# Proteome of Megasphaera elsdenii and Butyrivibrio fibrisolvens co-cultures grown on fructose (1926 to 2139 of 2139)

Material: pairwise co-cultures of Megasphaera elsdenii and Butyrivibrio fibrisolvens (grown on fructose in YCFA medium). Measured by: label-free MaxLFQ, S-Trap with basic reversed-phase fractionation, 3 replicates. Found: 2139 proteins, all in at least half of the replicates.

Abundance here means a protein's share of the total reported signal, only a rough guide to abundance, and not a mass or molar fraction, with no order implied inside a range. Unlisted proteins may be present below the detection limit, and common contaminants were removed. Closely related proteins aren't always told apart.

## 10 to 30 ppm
AVO73485.1 – tRNA (uridine(34)/cytosine(34)/5-carboxymethylaminomethyluridine(34)-2'-O)-methyltransferase TrmL from Megasphaera elsdenii
AVO73500.1 – alanine racemase from Megasphaera elsdenii
AVO73527.1 – trpR protein from Megasphaera elsdenii
AVO73541.1 – hypothetical protein C6362_00440 from Megasphaera elsdenii
AVO73549.1 – hypothetical protein C6362_00480 from Megasphaera elsdenii
AVO73600.1 – type III-A CRISPR-associated RAMP protein Csm5 from Megasphaera elsdenii
AVO73601.1 – type III-A CRISPR-associated RAMP protein Csm4 from Megasphaera elsdenii
AVO73606.1 – CRISPR-associated endonuclease Cas1 from Megasphaera elsdenii
AVO73622.1 – ferredoxin from Megasphaera elsdenii
AVO73697.1 – hypothetical protein C6362_01300 from Megasphaera elsdenii
AVO73700.1 – M20 family peptidase from Megasphaera elsdenii
AVO73732.1 – efflux RND transporter periplasmic adaptor subunit from Megasphaera elsdenii
AVO73740.1 – ABC transporter ATP-binding protein from Megasphaera elsdenii
AVO73775.1 – LPS export ABC transporter periplasmic protein LptC from Megasphaera elsdenii
AVO73792.1 – FAD-binding oxidoreductase from Megasphaera elsdenii
AVO73891.1 – hypothetical protein C6362_02405 from Megasphaera elsdenii
AVO73893.1 – polysaccharide deacetylase family protein from Megasphaera elsdenii
AVO73930.1 – TIGR00296 family protein from Megasphaera elsdenii
AVO73936.1 – tryptophan synthase subunit beta from Megasphaera elsdenii
AVO74043.1 – LysR family transcriptional regulator from Megasphaera elsdenii
AVO74044.1 – hypothetical protein C6362_03265 from Megasphaera elsdenii
AVO74126.1 – acyl-CoA dehydrogenase from Megasphaera elsdenii
AVO74128.1 – hypothetical protein C6362_03800 from Megasphaera elsdenii
AVO74134.1 – zinc-ribbon domain-containing protein from Megasphaera elsdenii
AVO74281.1 – hypothetical protein C6362_04630 from Megasphaera elsdenii
AVO74308.1 – DUF445 domain-containing protein from Megasphaera elsdenii
AVO74312.1 – radical SAM protein from Megasphaera elsdenii
AVO74356.1 – N-acetylmuramic acid 6-phosphate etherase from Megasphaera elsdenii
AVO74386.1 – replicative DNA helicase from Megasphaera elsdenii
AVO74460.1 – sugar transferase from Megasphaera elsdenii
AVO74535.1 – RluA family pseudouridine synthase from Megasphaera elsdenii
AVO74544.1 – histidine phosphatase family protein from Megasphaera elsdenii
AVO74694.1 – hypothetical protein C6362_07005 from Megasphaera elsdenii
AVO74783.1 – 16S rRNA (cytosine(1402)-N(4))-methyltransferase RsmH from Megasphaera elsdenii
AVO74854.1 – carboxymuconolactone decarboxylase family protein from Megasphaera elsdenii
AVO74867.1 – tRNA guanosine(34) transglycosylase Tgt from Megasphaera elsdenii
AVO74879.1 – metal ABC transporter substrate-binding protein from Megasphaera elsdenii
AVO74890.1 – oxidoreductase from Megasphaera elsdenii
AVO74896.1 – exonuclease SbcCD subunit D from Megasphaera elsdenii
AVO74920.1 – endonuclease MutS2 from Megasphaera elsdenii
AVO74934.1 – transketolase from Megasphaera elsdenii
AVO74951.1 – excinuclease ABC subunit UvrA from Megasphaera elsdenii
AVO74978.1 – hydroxyethylthiazole kinase from Megasphaera elsdenii
AVO74994.1 – DNA-binding response regulator from Megasphaera elsdenii
AVO75043.1 – hypothetical protein C6362_08930 from Megasphaera elsdenii
AVO75069.1 – 23S rRNA (uracil(1939)-C(5))-methyltransferase RlmD from Megasphaera elsdenii
AVO75112.1 – endolytic transglycosylase MltG from Megasphaera elsdenii
AVO75121.1 – ATP-dependent endonuclease from Megasphaera elsdenii
AVO75203.1 – DNA helicase PcrA from Megasphaera elsdenii
AVO75225.1 – hydroxymethylbilane synthase from Megasphaera elsdenii
AVO75273.1 – efflux RND transporter periplasmic adaptor subunit from Megasphaera elsdenii
AVO75278.1 – hypothetical protein C6362_10170 from Megasphaera elsdenii
AVO75289.1 – 1-deoxy-D-xylulose-5-phosphate reductoisomerase from Megasphaera elsdenii
AVO75336.1 – glycosyltransferase family 1 protein from Megasphaera elsdenii
AVO75341.1 – glycosyltransferase family 8 protein from Megasphaera elsdenii
AVO75347.1 – S-methyl-5-thioribose-1-phosphate isomerase from Megasphaera elsdenii
AVO75406.1 – thiamine pyridinylase from Megasphaera elsdenii
AVO75434.1 – class II fumarate hydratase from Megasphaera elsdenii
AVO75450.1 – SAM-dependent DNA methyltransferase from Megasphaera elsdenii
AVO75474.1 – adenine deaminase from Megasphaera elsdenii
AVO75480.1 – exopolyphosphatase from Megasphaera elsdenii
AVO75614.1 – leucyl aminopeptidase from Megasphaera elsdenii
AVO75618.1 – protein translocase subunit SecD from Megasphaera elsdenii
CCC73083.1 – D-methionine-binding lipoprotein metQ from Megasphaera elsdenii
CCC73154.1 – conserved domain protein from Megasphaera elsdenii
CCC73759.1 – radical SAM domain protein from Megasphaera elsdenii
CCC74067.1 – homocysteine S-methyltransferase from Megasphaera elsdenii
SHH02283.1 – argininosuccinate lyase from Butyrivibrio fibrisolvens
SHH03784.1 – DNA segregation ATPase FtsK/SpoIIIE, S-DNA-T family from Butyrivibrio fibrisolvens
SHH03904.1 – flagellar hook protein FlgE from Butyrivibrio fibrisolvens
SHH06073.1 – 4Fe-4S binding domain-containing protein from Butyrivibrio fibrisolvens
SHH06296.1 – O-acetyl-ADP-ribose deacetylase (regulator of RNase III), contains Macro domain from Butyrivibrio fibrisolvens
SHH11075.1 – endo-1,4-beta-xylanase from Butyrivibrio fibrisolvens
SHH13989.1 – putative aldouronate transport system substrate-binding protein from Butyrivibrio fibrisolvens
SHH41547.1 – FHA domain-containing protein from Butyrivibrio fibrisolvens
SHH41953.1 – beta-galactosidase from Butyrivibrio fibrisolvens
SHH42705.1 – cell division protein FtsA from Butyrivibrio fibrisolvens
SHH45126.1 – Metallo-beta-lactamase superfamily protein from Butyrivibrio fibrisolvens
SHH48507.1 – hook-length control protein FliK from Butyrivibrio fibrisolvens
SHH48863.1 – glycerol-3-phosphate dehydrogenase (NAD(P)+) from Butyrivibrio fibrisolvens
SHH58216.1 – zinc transport system ATP-binding protein from Butyrivibrio fibrisolvens
SHH69867.1 – agmatine deiminase from Butyrivibrio fibrisolvens
SHH70028.1 – RNA polymerase sigma-70 factor, ECF subfamily from Butyrivibrio fibrisolvens
SHH83128.1 – RNA polymerase sigma factor, sigma-70 family from Butyrivibrio fibrisolvens
SHH83542.1 – chorismate mutase from Butyrivibrio fibrisolvens
SHH84140.1 – DNA-binding transcriptional regulator, MarR family from Butyrivibrio fibrisolvens
SHH85568.1 – flagellin C-terminal helical region from Butyrivibrio fibrisolvens
SHH85640.1 – acyl-CoA thioester hydrolase from Butyrivibrio fibrisolvens
SHH88580.1 – glycogen operon protein from Butyrivibrio fibrisolvens
SHH88728.1 – tRNA dimethylallyltransferase from Butyrivibrio fibrisolvens
SHH89128.1 – LemA protein from Butyrivibrio fibrisolvens
SHH90350.1 – hypothetical protein SAMN02745229_01142 from Butyrivibrio fibrisolvens
SHH93470.1 – hypothetical protein SAMN02745229_01222 from Butyrivibrio fibrisolvens
SHH93959.1 – Short-chain dehydrogenase from Butyrivibrio fibrisolvens
SHH94361.1 – nicotinamide-nucleotide amidase from Butyrivibrio fibrisolvens
SHH94606.1 – hypothetical protein SAMN02745229_01280 from Butyrivibrio fibrisolvens
SHI02882.1 – hypothetical protein SAMN02745229_01304 from Butyrivibrio fibrisolvens
SHI02998.1 – Glycosyl transferase family 11 from Butyrivibrio fibrisolvens
SHI03064.1 – Glycosyl transferase family 2 from Butyrivibrio fibrisolvens
SHI03760.1 – putative hydrolase of the HAD superfamily from Butyrivibrio fibrisolvens
SHI04078.1 – Glycosyltransferase family 52 from Butyrivibrio fibrisolvens
SHI04682.1 – c-di-AMP phosphodiesterase, consists of a GGDEF-like and DHH domains from Butyrivibrio fibrisolvens
SHI11599.1 – alpha-galactosidase from Butyrivibrio fibrisolvens
SHI15118.1 – CoA-substrate-specific enzyme activase, putative from Butyrivibrio fibrisolvens
SHI15204.1 – cation-transporting ATPase E from Butyrivibrio fibrisolvens
SHI15595.1 – MgtE intracellular N domain-containing protein from Butyrivibrio fibrisolvens
SHI15612.1 – flagellum-specific ATP synthase from Butyrivibrio fibrisolvens
SHI15845.1 – transcriptional regulator, TetR family from Butyrivibrio fibrisolvens
SHI15909.1 – Glyoxylase, beta-lactamase superfamily II from Butyrivibrio fibrisolvens
SHI16710.1 – beta-galactosidase from Butyrivibrio fibrisolvens
SHI17428.1 – N-acetylneuraminate synthase from Butyrivibrio fibrisolvens
SHI17479.1 – hypothetical protein SAMN02745229_01859 from Butyrivibrio fibrisolvens
SHI18838.1 – adenosylcobinamide kinase /adenosylcobinamide-phosphate guanylyltransferase from Butyrivibrio fibrisolvens
SHI20481.1 – excinuclease ABC subunit A from Butyrivibrio fibrisolvens
SHI20653.1 – putative holliday junction resolvase from Butyrivibrio fibrisolvens
SHI20717.1 – 16S rRNA (uracil1498-N3)-methyltransferase from Butyrivibrio fibrisolvens
SHI22002.1 – EDD domain protein, DegV family from Butyrivibrio fibrisolvens
SHI22517.1 – hypothetical protein SAMN02745229_02196 from Butyrivibrio fibrisolvens
SHI22547.1 – Nucleoside-diphosphate-sugar epimerase from Butyrivibrio fibrisolvens
SHI23138.1 – DNA gyrase subunit A from Butyrivibrio fibrisolvens
SHI23265.1 – radical SAM-linked protein from Butyrivibrio fibrisolvens
SHI24375.1 – Isopropylmalate/homocitrate/citramalate synthases from Butyrivibrio fibrisolvens
SHI25093.1 – Acetyltransferase (GNAT) family protein from Butyrivibrio fibrisolvens
SHI25403.1 – hypothetical protein SAMN02745229_02442 from Butyrivibrio fibrisolvens
SHI25466.1 – acetylornithine/N-succinyldiaminopimelate aminotransferase from Butyrivibrio fibrisolvens
SHI25588.1 – Ca-activated chloride channel family protein from Butyrivibrio fibrisolvens
SHI25852.1 – fumarate hydratase subunit beta from Butyrivibrio fibrisolvens
SHI25954.1 – hypothetical protein SAMN02745229_02495 from Butyrivibrio fibrisolvens
SHI26015.1 – cobalt/nickel transport system ATP-binding protein from Butyrivibrio fibrisolvens
SHI27311.1 – AraC family transcriptional regulator from Butyrivibrio fibrisolvens
SHI27317.1 – hypothetical protein SAMN02745229_02634 from Butyrivibrio fibrisolvens
SHI27797.1 – GTP-binding protein HflX from Butyrivibrio fibrisolvens
SHI27950.1 – Beta-xylosidase, GH43 family from Butyrivibrio fibrisolvens
SHI28308.1 – Glycosyltransferase, GT2 family from Butyrivibrio fibrisolvens
SHI28603.1 – methyl-accepting chemotaxis protein from Butyrivibrio fibrisolvens
SHI28627.1 – transcription-repair coupling factor (superfamily II helicase) from Butyrivibrio fibrisolvens
SHI28882.1 – BirA family transcriptional regulator, biotin operon repressor / biotin-[acetyl-CoA-carboxylase] ligase from Butyrivibrio fibrisolvens
SHI29299.1 – tRNA nucleotidyltransferase (CCA-adding enzyme) from Butyrivibrio fibrisolvens
SHI34827.1 – 16S rRNA (cytidine1402-2'-O)-methyltransferase from Butyrivibrio fibrisolvens
SHI36158.1 – Membrane-bound metallopeptidase from Butyrivibrio fibrisolvens
SHI40031.1 – molecular chaperone DnaJ from Butyrivibrio fibrisolvens
SHI43775.1 – 1-acyl-sn-glycerol-3-phosphate acyltransferase from Butyrivibrio fibrisolvens
SHI52050.1 – UDP-N-acetylmuramate dehydrogenase from Butyrivibrio fibrisolvens
SHI52220.1 – lipid kinase, YegS/Rv2252/BmrU family from Butyrivibrio fibrisolvens
SHI52995.1 – RNA polymerase sigma-70 factor, ECF subfamily from Butyrivibrio fibrisolvens
SHI58893.1 – hypothetical protein SAMN02745229_03319 from Butyrivibrio fibrisolvens
SHI60030.1 – DNA helicase-2 / ATP-dependent DNA helicase PcrA from Butyrivibrio fibrisolvens
SHI62938.1 – hypothetical protein SAMN02745229_03377 from Butyrivibrio fibrisolvens
SHI69826.1 – Right handed beta helix region from Butyrivibrio fibrisolvens
SHI70655.1 – raffinose/stachyose/melibiose transport system substrate-binding protein from Butyrivibrio fibrisolvens
SHI72965.1 – hypothetical protein SAMN02745229_03535 from Butyrivibrio fibrisolvens
SHI75023.1 – DNA-binding transcriptional regulator, GntR family from Butyrivibrio fibrisolvens
SHI76280.1 – beta-glucosidase from Butyrivibrio fibrisolvens
SHI78413.1 – hypothetical protein SAMN02745229_03622 from Butyrivibrio fibrisolvens
SHI78906.1 – Acetyltransferase (GNAT) family protein from Butyrivibrio fibrisolvens
SHI83117.1 – Enterochelin esterase from Butyrivibrio fibrisolvens
SHI88303.1 – WxcM-like, C-terminal from Butyrivibrio fibrisolvens
SHI95015.1 – hypothetical protein SAMN02745229_03883 from Butyrivibrio fibrisolvens
SHJ01379.1 – polar amino acid transport system substrate-binding protein from Butyrivibrio fibrisolvens
SHJ02465.1 – hypothetical protein SAMN02745229_03990 from Butyrivibrio fibrisolvens
SHJ04578.1 – protein of unknown function from Butyrivibrio fibrisolvens
SHJ07763.1 – Methyltransferase domain-containing protein from Butyrivibrio fibrisolvens
SHJ10982.1 – adenosylcobyric acid synthase (glutamine-hydrolysing) from Butyrivibrio fibrisolvens
WP_014015279.1 – uracil-DNA glycosylase family protein from Megasphaera elsdenii
WP_014016222.1 – response regulator from Megasphaera elsdenii
WP_014016325.1 – TRAM domain-containing protein from Megasphaera elsdenii

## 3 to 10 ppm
AVO73562.1 – bifunctional oligoribonuclease/PAP phosphatase NrnA from Megasphaera elsdenii
AVO73753.1 – phosphonate ABC transporter substrate-binding protein from Megasphaera elsdenii
AVO74066.1 – thymidylate kinase from Megasphaera elsdenii
AVO74090.1 – amidohydrolase from Megasphaera elsdenii
AVO74224.1 – DUF2088 domain-containing protein from Megasphaera elsdenii
AVO74396.1 – 2-dehydropantoate 2-reductase from Megasphaera elsdenii
AVO74510.1 – central glycolytic regulator from Megasphaera elsdenii
AVO74589.1 – nickel pincer cofactor biosynthesis protein LarB from Megasphaera elsdenii
AVO74750.1 – PHP domain-containing protein from Megasphaera elsdenii
AVO74798.1 – glycosyltransferase family 9 protein from Megasphaera elsdenii
AVO75229.1 – phosphogluconate dehydrogenase (NADP(+)-dependent, decarboxylating) from Megasphaera elsdenii
CCC73585.1 – CRISPR-associated protein from Megasphaera elsdenii
CCC74327.1 – phoH family protein from Megasphaera elsdenii
SHH04221.1 – hypothetical protein SAMN02745229_00070 from Butyrivibrio fibrisolvens
SHH04374.1 – hypothetical protein SAMN02745229_00074 from Butyrivibrio fibrisolvens
SHH10975.1 – Acetyltransferase (GNAT) family protein from Butyrivibrio fibrisolvens
SHH12339.1 – beta-galactosidase from Butyrivibrio fibrisolvens
SHH12410.1 – putative aldouronate transport system permease protein from Butyrivibrio fibrisolvens
SHH13951.1 – hypothetical protein SAMN02745229_00333 from Butyrivibrio fibrisolvens
SHH42362.1 – NADPH-dependent glutamate synthase beta chain from Butyrivibrio fibrisolvens
SHH42933.1 – 8-oxo-dGTP diphosphatase from Butyrivibrio fibrisolvens
SHH44599.1 – hypothetical protein SAMN02745229_00463 from Butyrivibrio fibrisolvens
SHH48930.1 – alcohol dehydrogenase from Butyrivibrio fibrisolvens
SHH52133.1 – histidinol-phosphatase (PHP family) from Butyrivibrio fibrisolvens
SHH58556.1 – Methyltransferase domain-containing protein from Butyrivibrio fibrisolvens
SHH68736.1 – Cell Wall Hydrolase from Butyrivibrio fibrisolvens
SHH88049.1 – diguanylate cyclase (GGDEF) domain-containing protein from Butyrivibrio fibrisolvens
SHH88871.1 – penicillin-binding protein 2 from Butyrivibrio fibrisolvens
SHH90745.1 – Methyltransferase domain-containing protein from Butyrivibrio fibrisolvens
SHH93421.1 – Methyltransferase domain-containing protein from Butyrivibrio fibrisolvens
SHI04606.1 – adapter protein MecA 1/2 from Butyrivibrio fibrisolvens
SHI10633.1 – putative membrane protein from Butyrivibrio fibrisolvens
SHI13895.1 – hypothetical protein SAMN02745229_01656 from Butyrivibrio fibrisolvens
SHI13926.1 – DNA phosphorothioation-dependent restriction protein DptG from Butyrivibrio fibrisolvens
SHI16844.1 – flagellin from Butyrivibrio fibrisolvens
SHI23258.1 – radical SAM family uncharacterized protein from Butyrivibrio fibrisolvens
SHI25183.1 – hypothetical protein SAMN02745229_02410 from Butyrivibrio fibrisolvens
SHI28444.1 – Tetratricopeptide repeat-containing protein from Butyrivibrio fibrisolvens
SHI30074.1 – Uncharacterized protein YqfA, UPF0365 family from Butyrivibrio fibrisolvens
SHI35334.1 – arabinogalactan oligomer / maltooligosaccharide transport system substrate-binding protein from Butyrivibrio fibrisolvens
SHI39334.1 – ABC-2 type transport system ATP-binding protein from Butyrivibrio fibrisolvens
SHI40075.1 – Flavodoxin from Butyrivibrio fibrisolvens
SHI74693.1 – DNA-binding response regulator, OmpR family, contains REC and winged-helix (wHTH) domain from Butyrivibrio fibrisolvens
SHI75778.1 – D-alanyl-D-alanine dipeptidase from Butyrivibrio fibrisolvens
SHI86861.1 – protein of unknown function from Butyrivibrio fibrisolvens
SHI92655.1 – transcriptional regulator, TetR family from Butyrivibrio fibrisolvens
SHI97392.1 – hypothetical protein SAMN02745229_03921, partial from Butyrivibrio fibrisolvens
SHJ01334.1 – tRNA-specific 2-thiouridylase from Butyrivibrio fibrisolvens